# Phosphatidylinositol species in mouse NIH-3T3 fibroblasts after 48 h of cycloheximide versus DMSO vehicle

Mouse NIH-3T3 fibroblasts were treated for 48 hours with the protein synthesis inhibitor cycloheximide (20 µg/ml) or with DMSO vehicle, and their phosphatidylinositol (PI) species were measured by targeted LC-MS/MS. Cycloheximide blocks translation elongation on the ribosome and, given for long periods, induces apoptosis. The study follows how monounsaturated PI species, which depend on the desaturase SCD1, change as cells approach death. Floating dead cells were discarded, so attached, viable or early apoptotic cells were analysed.

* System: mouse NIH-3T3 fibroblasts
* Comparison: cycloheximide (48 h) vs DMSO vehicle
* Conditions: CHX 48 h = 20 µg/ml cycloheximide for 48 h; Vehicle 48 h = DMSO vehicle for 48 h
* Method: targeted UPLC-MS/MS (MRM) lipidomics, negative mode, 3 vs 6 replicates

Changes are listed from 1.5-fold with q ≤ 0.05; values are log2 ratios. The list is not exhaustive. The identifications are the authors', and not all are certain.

Of 12 compounds tested, 1 was higher and 5 lower in “CHX 48 h” than in “Vehicle 48 h”.

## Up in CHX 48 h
molecule,log2_fold_change,replicates_agreeing
PI 18:0_20:4,+0.7,3/3

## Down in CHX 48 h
name,log2_fold_change,replicates_agreeing
PI 16:1_18:1,-2.0,3/3
PI 18:1_18:1,-1.6,3/3
PI 18:1_20:5,-1.0,3/3
PI 16:0_18:1,-0.8,3/3
PI 18:1_20:4,-0.8,3/3

The falling species all carry an 18:1 chain, with PI 16:1_18:1 and PI 18:1_18:1 dropping most. PI 18:0_20:4, a stearate and arachidonate species, rises. Values are proportions within the PI class, so shifts among species are partly reciprocal.